Title: SARS2 (Isoform of A0A9L0T3Y1, serine--tRNA ligase) in Equus caballus

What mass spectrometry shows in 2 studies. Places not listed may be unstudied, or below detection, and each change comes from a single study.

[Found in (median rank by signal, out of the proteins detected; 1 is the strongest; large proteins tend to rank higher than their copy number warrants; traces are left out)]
right atrium  #430 of 3000 (1 study)
left ventricle  #420 of 2700 (1 study)
left atrium  #650 of 2800 (2 studies, 440 to 860)